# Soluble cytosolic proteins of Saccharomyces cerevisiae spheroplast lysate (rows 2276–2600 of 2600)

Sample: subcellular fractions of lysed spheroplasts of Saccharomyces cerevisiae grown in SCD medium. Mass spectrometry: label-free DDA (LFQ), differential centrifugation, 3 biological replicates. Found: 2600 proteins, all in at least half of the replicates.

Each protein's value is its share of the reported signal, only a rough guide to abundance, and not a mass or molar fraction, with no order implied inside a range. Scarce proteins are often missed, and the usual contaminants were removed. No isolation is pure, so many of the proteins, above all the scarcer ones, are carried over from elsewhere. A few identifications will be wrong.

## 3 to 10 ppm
ACK1 (Activator of C kinase protein 1) [Q07622]; ADA2 (SAGA complex subunit ADA2) [Q02336]; AIM4 (Altered inheritance of mitochondria protein 4) [P38305]; ALG13 (UDP-N-acetylglucosamine transferase subunit ALG13) [P53178]; ALK1 (Serine/threonine-protein kinase Haspin homolog ALK1) [P43633]; ALY1 (Arrestin-related trafficking adapter 6) [P36117]; ALY2 (Arrestin-related trafficking adapter 3) [P47029]; ARE2 (Sterol O-acyltransferase 2) [P53629]; ARK1 (Actin-regulating kinase 1) [P53974]; ASG1 (Activator of stress genes 1) [P40467]; ATG3 (Autophagy-related protein 3) [P40344]; BDP1 (Transcription factor TFIIIB component B'') [P46678]; BEM1 (Bud emergence protein 1) [P29366]; BNI1 (Protein BNI1) [P41832]; BUB3 (Spindle assembly checkpoint protein BUB3) [P26449]; BUR2 (Protein BUR2) [Q05949]; BZZ1 (Protein BZZ1) [P38822]; CAC2 (Chromatin assembly factor 1 subunit B) [Q04199]; CAF40 (Protein CAF40) [P53829]; CDC16 (Anaphase-promoting complex subunit CDC16) [P09798]; CDC25 (Cell division control protein 25) [P04821]; CDC40 (Pre-mRNA-processing factor 17) [P40968]; CFT2 (Cleavage factor two protein 2) [Q12102]; CHD1 (Chromo domain-containing protein 1) [P32657]; CHS6 (Chitin biosynthesis protein CHS6) [P40955]; CLF1 (Pre-mRNA-splicing factor CLF1) [Q12309]; COG3 (Conserved oligomeric Golgi complex subunit 3) [P40094]; CSE2 (Mediator of RNA polymerase II transcription subunit 9) [P33308]; CTF18 (Chromosome transmission fidelity protein 18) [P49956].
CTO1 (Cold tolerance protein 1) [P25616]; CUE3 (RQC trigger complex subunit CUE3) [P53137]; CUS1 (Cold sensitive U2 snRNA suppressor 1) [Q02554]; CWC2 (Pre-mRNA-splicing factor CWC2) [Q12046]; CWC22 (Pre-mRNA-splicing factor CWC22) [P53333]; CWC23 (Pre-mRNA-splicing factor CWC23) [P52868]; CWC25 (Pre-mRNA-splicing factor CWC25) [P53854]; DCC1 (Sister chromatid cohesion protein DCC1) [P25559]; DIG2 (Down-regulator of invasive growth 2) [Q03373]; DPB2 (DNA polymerase epsilon subunit B) [P24482]; DXO1 (Decapping and exoribonuclease protein 1) [Q06349]; ECM9 (Protein ECM9) [Q02202]; EDC3 (Enhancer of mRNA-decapping protein 3) [P39998]; ERV46 (ER-derived vesicles protein ERV46) [P39727]; ESL2 (EST/SMG-like protein 2) [P36168]; ETR1 (Enoyl-[acyl-carrier-protein] reductase, mitochondrial) [P38071]; FAP1 (FKBP12-associated protein 1) [P53971]; FAR8 (Factor arrest protein 8) [Q05040]; FDO1 (Protein FDO1) [P40214]; FKH1 (Fork head protein homolog 1) [P40466]; FKH2 (Fork head protein homolog 2) [P41813]; FLC3 (Putative flavin carrier protein 3) [P53121]; FOB1 (DNA replication fork-blocking protein FOB1) [O13329]; FRK1 (Fatty acyl-CoA synthetase and RNA processing-associated kinase 1) [Q03002]; FYV8 (Protein FYV8) [P46949]; GAS3 (Probable 1,3-beta-glucanosyltransferase GAS3) [Q03655]; GIS4 (Protein GIS4) [Q04233]; GLG2 (Glycogenin-2) [P47011]; GOS1 (Golgi SNAP receptor complex member 1) [P38736].
GPX2 (Glutathione peroxidase-like peroxiredoxin 2) [P38143]; GRC3 (Polynucleotide 5'-hydroxyl-kinase GRC3) [Q07845]; GRX6 (Monothiol glutaredoxin-6) [Q12438]; GSY1 (Glycogen [starch] synthase isoform 1) [P23337]; GYP6 (GTPase-activating protein GYP6) [P32806]; GYP7 (GTPase-activating protein GYP7) [P48365]; HAA1 (Transcriptional activator HAA1) [Q12753]; HAP2 (Transcriptional activator HAP2) [P06774]; HCS1 (DNA polymerase alpha-associated DNA helicase A) [P34243]; HFI1 (SAGA complex subunit HFI1) [Q12060]; HIT1 (Protein HIT1) [P46973]; HOS3 (Histone deacetylase HOS3) [Q02959]; HRT3 (F-box protein HRT3) [Q12347]; HSK3 (DASH complex subunit HSK3) [P69852]; HSP42 (Heat shock protein 42) [Q12329]; HTL1 (High temperature lethal protein 1) [Q9URQ5]; IES6 (Chromatin-remodeling complex subunit IES6) [P32617]; IOC2 (ISWI one complex protein 2) [Q12072]; IRR1 (Cohesin subunit SCC3) [P40541]; IRS4 (Increased rDNA silencing protein 4) [P36115]; ISY1 (Pre-mRNA-splicing factor ISY1) [P21374]; IVY1 (Protein IVY1) [Q04934]; JLP2 (Protein JLP2) [P40206]; KCC4 (Probable serine/threonine-protein kinase KCC4) [P25389]; KEI1 (Inositol phosphorylceramide synthase regulatory subunit KEI1) [Q06346]; KTR6 (Mannosyltransferase KTR6) [P54070]; LDB7 (Chromatin structure-remodeling complex protein RSC14) [P38210]; MAG1 (DNA-3-methyladenine glycosylase) [P22134]; MCM16 (Inner kinetochore subunit MCM16) [Q12262].
MDR1 (GTPase-activating protein GYP2) [P53258]; MDS3 (Negative regulator of sporulation MDS3) [P53094]; MED2 (Mediator of RNA polymerase II transcription subunit 2) [Q12124]; MED8 (Mediator of RNA polymerase II transcription subunit 8) [P38304]; MHP1 (MAP-homologous protein 1) [P43638]; MIT1 (Transcriptional regulator MIT1) [P40002]; MKK1 (MAP kinase kinase MKK1/SSP32) [P32490]; MLH1 (DNA mismatch repair protein MLH1) [P38920]; MNN9 (Mannan polymerase complexes subunit MNN9) [P39107]; MOB2 (CBK1 kinase activator protein MOB2) [P43563]; MOT1 (TATA-binding protein-associated factor MOT1) [P32333]; MPE1 (Protein MPE1) [P35728]; MSC1 (Meiotic sister chromatid recombination protein 1) [Q03104]; MSH3 (DNA mismatch repair protein MSH3) [P25336]; MSY1 (Tyrosine--tRNA ligase, mitochondrial) [P48527]; MTO1 (Mitochondrial translation optimization protein 1) [P53070]; MUD1 (U1 small nuclear ribonucleoprotein A) [P32605]; MUD2 (Splicing factor MUD2) [P36084]; NAM8 (Protein NAM8) [Q00539]; NDC80 (Kinetochore protein NDC80) [P40460]; NGG1 (SAGA complex subunit NGG1) [P32494]; NHP10 (Non-histone protein 10) [Q03435]; NIT2 (Deaminated glutathione amidase) [P47016]; NMD4 (Nonsense-mediated decay protein 4) [Q12129]; NTA1 (Protein N-terminal amidase) [P40354]; NTC20 (Pre-mRNA-splicing factor NTC20) [P38302]; NTE1 (Lysophospholipase NTE1) [Q04958]; NUM1 (Nuclear migration protein NUM1) [Q00402]; NUP100 (Nucleoporin NUP100/NSP100) [Q02629].
OKP1 (Inner kinetochore subunit OKP1) [P53298]; ORC4 (Origin recognition complex subunit 4) [P54791]; ORC5 (Origin recognition complex subunit 5) [P50874]; PAL1 (Protein PAL1) [Q05518]; PCL6 (PHO85 cyclin-6) [P40038]; PDR17 (Phosphatidylinositol transfer protein PDR17) [P53844]; PET112 (Glutamyl-tRNA(Gln) amidotransferase subunit B, mitochondrial) [P33893]; PEX5 (Peroxisomal targeting signal receptor) [P35056]; PIB1 (E3 ubiquitin-protein ligase PIB1) [Q06651]; PKH1 (Serine/threonine-protein kinase PKH1) [Q03407]; PML1 (Pre-mRNA leakage protein 1) [Q07930]; POL32 (DNA polymerase delta subunit 3) [P47110]; POP4 (RNases MRP/P 32.9 kDa subunit) [P38336]; PPN1 (Endopolyphosphatase) [Q04119]; PRI2 (DNA primase large subunit) [P20457]; PRP16 (Pre-mRNA-splicing factor ATP-dependent RNA helicase PRP16) [P15938]; PRP39 (Pre-mRNA-processing factor 39) [P39682]; PRP40 (Pre-mRNA-processing protein PRP40) [P33203]; PSD2 (Phosphatidylserine decarboxylase proenzyme 2) [P53037]; PSR1 (Phosphatase PSR1) [Q07800]; PUF3 (mRNA-binding protein PUF3) [Q07807]; RAD33 (DNA repair protein RAD33) [Q04231]; RAD50 (DNA repair protein RAD50) [P12753]; RAS1 (Ras-like protein 1) [P01119]; RCN1 (Calcipressin-like protein) [P36054]; RCO1 (Transcriptional regulatory protein RCO1) [Q04779]; RFS1 (Protein RFS1) [P38234]; RGA1 (Rho-type GTPase-activating protein 1) [P39083]; RGA2 (Rho-type GTPase-activating protein 2) [Q06407].
RHO5 (GTP-binding protein RHO5) [P53879]; RIM20 (pH-response regulator protein palA/RIM20) [Q12033]; RNH1 (Ribonuclease H) [Q04740]; ROD1 (Protein ROD1) [Q02805]; RPM2 (Ribonuclease P protein component, mitochondrial) [Q02773]; RQT4 (RQC trigger complex subunit RQT4) [P36119]; RRG7 (Required for respiratory growth protein 7, mitochondrial) [Q08774]; RSC4 (Chromatin structure-remodeling complex subunit RSC4) [Q02206]; RSM24 (Small ribosomal subunit protein mS35) [Q03976]; RTG1 (Retrograde regulation protein 1) [P32607]; RTG3 (Retrograde regulation protein 3) [P38165]; RTK1 (Probable serine/threonine-protein kinase RTK1) [Q12100]; RTS2 (Zinc finger protein RTS2) [P40962]; RTT101 (Cullin-8) [P47050]; SAP1 (Protein SAP1) [P39955]; SAW1 (Single-strand annealing weakened protein 1) [P39735]; SEC1 (Protein transport protein SEC1) [P30619]; SET1 (Histone-lysine N-methyltransferase, H3 lysine-4 specific) [P38827]; SGF11 (SAGA complex subunit SGF11) [Q03067]; SHG1 (COMPASS component SHG1) [P38337]; SHO1 (High osmolarity signaling protein SHO1) [P40073]; SIA1 (Protein SIA1) [Q12212]; SKG3 (Protein SKG3) [Q06315]; SKG6 (Protein SKG6) [P32900]; SKP2 (F-box protein SKP2) [P42843]; SKS1 (Serine/threonine-protein kinase SKS1) [Q12505]; SKT5 (Chitin synthase regulator SKT5) [P34226]; SLM4 (Protein SLM4) [P38247]; SMC1 (Structural maintenance of chromosomes protein 1) [P32908].
SNP1 (U1 small nuclear ribonucleoprotein 70 kDa homolog) [Q00916]; SNU71 (U1 small nuclear ribonucleoprotein component SNU71) [P53207]; SPO12 (Sporulation-specific protein 12) [P17123]; SPP1 (COMPASS component SPP1) [Q03012]; SPP2 (Pre-mRNA-splicing factor SPP2) [Q02521]; SPT2 (Protein SPT2) [P06843]; STB1 (Protein STB1) [P42845]; SUM1 (Suppressor of mar1-1 protein) [P46676]; SUS1 (SAGA complex subunit SUS1) [Q6WNK7]; SWC5 (SWR1-complex protein 5) [P38326]; SWD1 (COMPASS component SWD1) [P39706]; SWD3 (COMPASS component SWD3) [P38123]; SWT1 (Transcriptional protein SWT1) [Q12104]; SYN8 (Syntaxin-8) [P31377]; TAF12 (SAGA complex/transcription factor TFIID complex subunit TAF12) [Q03761]; TEL2 (Telomere length regulation protein TEL2) [P53038]; TEX1 (Protein TEX1) [P53851]; TFC4 (Transcription factor tau 131 kDa subunit) [P33339]; TLG1 (t-SNARE affecting a late Golgi compartment protein 1) [Q03322]; TMA23 (Protein TMA23) [Q03525]; TPK1 (cAMP-dependent protein kinase type 1) [P06244]; TRS120 (Trafficking protein particle complex II-specific subunit 120) [Q04183]; TRS20 (Trafficking protein particle complex subunit 20) [P38334]; TRS33 (Trafficking protein particle complex subunit 33) [Q99394]; TTI1 (TEL2-interacting protein 1) [P36097]; TY1B-H (Transposon Ty1-H Gag-Pol polyprotein) [O13535]; UBP8 (Ubiquitin carboxyl-terminal hydrolase 8) [P50102]; UGA3 (Transcriptional activator protein UGA3) [P26370]; UNG1 (Uracil-DNA glycosylase) [P12887].
VAM7 (Vacuolar morphogenesis protein 7) [P32912]; VFA1 (VPS4-associated protein 1) [P40080]; VID22 (Vacuolar import and degradation protein 22) [Q05934]; VMA22 (Vacuolar ATPase assembly protein VMA22) [P38784]; VPS51 (Vacuolar protein sorting-associated protein 51) [P36116]; VPS52 (Vacuolar protein sorting-associated protein 52) [P39904]; VPS54 (Vacuolar protein sorting-associated protein 54) [Q12071]; VTI1 (t-SNARE VTI1) [Q04338]; YAK1 (Dual specificity protein kinase YAK1) [P14680]; YAP1801 (Clathrin coat assembly protein AP180A) [P38856]; YAP3 (AP-1-like transcription factor YAP3) [P38749]; YBL081W (Uncharacterized protein YBL081W) [P38180]; YBR225W (Uncharacterized protein YBR225W) [P38321]; YBR238C (RNA-binding protein RMD9-like, mitochondrial) [P38330]; YCK3 (Casein kinase I homolog 3) [P39962]; YCL012C (UPF0357 protein YCL012C) [Q8J0M4]; YDR222W (SVF1-like protein YDR222W) [Q04925]; YDR444W (Putative lipase YDR444W) [Q04093]; YGR122W (Uncharacterized protein YGR122W) [P53272]; YHC1 (U1 small nuclear ribonucleoprotein C) [Q05900]; YHR202W (Uncharacterized protein YHR202W) [P38887]; YIL161W (Uncharacterized protein YIL161W) [P40449]; YJL049W (Uncharacterized protein YJL049W) [P47048]; YJR098C (Uncharacterized protein YJR098C) [P47139]; YJU2 (Splicing factor YJU2) [P28320]; YKL075C (Uncharacterized protein YKL075C) [P36083]; YKR078W (Uncharacterized protein YKR078W) [P36158]; YLR407W (Uncharacterized protein YLR407W) [Q06070]; YLR460C/YCR102C (Uncharacterized protein YLR460C) [P54007].
YMR310C (Putative methyltransferase YMR310C) [Q04867]; YTA7 (ATPase histone chaperone YTA7) [P40340].

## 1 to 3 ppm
ARL3 (ADP-ribosylation factor-like protein 3) [Q02804]; AXL2 (Axial budding pattern protein 2) [P38928]; BAR1 (Barrierpepsin) [P12630]; BUD31 (Pre-mRNA-splicing factor BUD31) [P25337]; CDC14 (Tyrosine-protein phosphatase CDC14) [Q00684]; CEF1 (Pre-mRNA-splicing factor CEF1) [Q03654]; CMC1 (COX assembly mitochondrial protein) [P36064]; CMR1 (DNA damage-binding protein CMR1) [Q12510]; COA6 (Cytochrome c oxidase assembly factor 6) [Q3E846]; CSM1 (Monopolin complex subunit CSM1) [P25651]; CST6 (ATF/CREB activator 2) [P40535]; DSL1 (Protein transport protein DSL1) [P53847]; EBS1 (Nonsense-mediated mRNA decay factor EBS1) [Q03466].
ECM21 (Protein ECM21) [P38167]; ENV11 (Late endosome and vacuole interface protein 11) [P53246]; ERV2 (FAD-linked sulfhydryl oxidase ERV2) [Q12284]; GCN5 (Histone acetyltransferase GCN5) [Q03330]; HIR3 (Histone transcription regulator 3) [P47171]; HPC2 (Histone promoter control protein 2) [Q01448]; HYM1 (Protein HYM1) [P32464]; INN1 (Ingression protein 1) [P53901]; KIN1 (Serine/threonine protein kinase KIN1) [P13185]; KIN4 (Serine/threonine-protein kinase KIN4) [Q01919]; LAS1 (Protein LAS1) [P36146]; LDB19 (Protein LDB19) [Q12502]; MEC1 (Serine/threonine-protein kinase MEC1) [P38111].
MED6 (Mediator of RNA polymerase II transcription subunit 6) [P38782]; MKC7 (Aspartic proteinase MKC7) [P53379]; MRE11 (Double-strand break repair protein MRE11) [P32829]; MSB1 (Morphogenesis-related protein MSB1) [P21339]; MYO3 (Myosin-3) [P36006]; NAB6 (RNA-binding protein NAB6) [Q03735]; NUP42 (Nucleoporin NUP42) [P49686]; OSH3 (Oxysterol-binding protein homolog 3) [P38713]; OSH6 (Oxysterol-binding protein homolog 6) [Q02201]; PBP2 (PAB1-binding protein 2) [P38151]; PDR1 (Transcription factor PDR1) [P12383]; PTC4 (Protein phosphatase 2C homolog 4) [P38089]; PXP2 (Peroxisomal protein 2) [P47148].
RCY1 (Recyclin-1) [P39531]; RGP1 (Guanine nucleotide exchange factor subunit RGP1) [P16664]; RIC1 (Guanine nucleotide exchange factor subunit RIC1) [P40395]; RKM5 (Ribosomal lysine N-methyltransferase 5) [Q12367]; RMD5 (E3 ubiquitin-protein ligase RMD5) [Q12508]; RSC1 (Chromatin structure-remodeling complex subunit RSC1) [P53236]; RSC3 (Chromatin structure-remodeling complex protein RSC3) [Q06639]; RSC58 (Chromatin structure-remodeling complex protein RSC58) [Q07979]; RSR1 (Ras-related protein RSR1) [P13856]; SCD5 (Protein SCD5) [P34758]; SCW10 (Probable family 17 glucosidase SCW10) [Q04951]; SEN1 (Helicase SEN1) [Q00416]; SGF73 (SAGA complex subunit SGF73) [P53165].
SIR3 (Regulatory protein SIR3) [P06701]; SLG1 (Protein SLG1) [P54867]; SLH1 (RQC trigger complex helicase SLH1) [P53327]; SPP41 (Protein SPP41) [P38904]; SPT7 (SAGA complex subunit SPT7) [P35177]; SRO7 (Lethal(2) giant larvae protein homolog SRO7) [Q12038]; STE13 (Dipeptidyl aminopeptidase A) [P33894]; STH1 (Nuclear protein STH1/NPS1) [P32597]; SWC4 (SWR1-complex protein 4) [P53201]; SYF1 (Pre-mRNA-splicing factor SYF1) [Q04048]; TAF2 (Transcription initiation factor TFIID subunit 2) [P23255]; TAF4 (Transcription initiation factor TFIID subunit 4) [P50105]; TGS1 (Trimethylguanosine synthase) [Q12052].
TOP1 (DNA topoisomerase 1) [P04786]; TOP2 (DNA topoisomerase 2) [P06786]; TRS130 (Trafficking protein particle complex II-specific subunit 130) [Q03660]; TRS23 (Trafficking protein particle complex subunit 23) [Q03784]; USE1 (Protein transport protein USE1) [P53146]; VAM6 (Vacuolar morphogenesis protein 6) [Q07468]; VPS45 (Vacuolar protein sorting-associated protein 45) [P38932]; VPS8 (Vacuolar protein sorting-associated protein 8) [P39702]; WAR1 (Weak acid resistance protein 1) [Q03631]; YDR109C (D-ribulokinase YDR109C) [Q04585]; YGR250C (Uncharacterized RNA-binding protein YGR250C) [P53316]; YLL032C (KH domain-containing protein YLL032C) [Q07834].

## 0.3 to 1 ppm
ATG26 (Sterol 3-beta-glucosyltransferase) [Q06321]; CAF4 (CCR4-associated factor 4) [P36130]; CBF2 (Centromere DNA-binding protein complex CBF3 subunit A) [P32504]; GPB1 (Guanine nucleotide-binding protein subunit beta 1) [Q08886]; INO80 (Chromatin-remodeling ATPase INO80) [P53115]; MSL5 (Branchpoint-bridging protein) [Q12186]; ORC1 (Origin recognition complex subunit 1) [P54784]; SAC7 (GTPase-activating protein SAC7) [P17121]; SCC2 (Sister chromatid cohesion protein 2) [Q04002]; SEA4 (SEH-associated protein 4) [P38164]; SWI1 (SWI/SNF chromatin-remodeling complex subunit SWI1) [P09547]; TAF1 (Transcription initiation factor TFIID subunit 1) [P46677]; TAF7 (Transcription initiation factor TFIID subunit 7) [Q05021]; TRE2 (Putative zinc metalloprotease TRE2) [Q08693].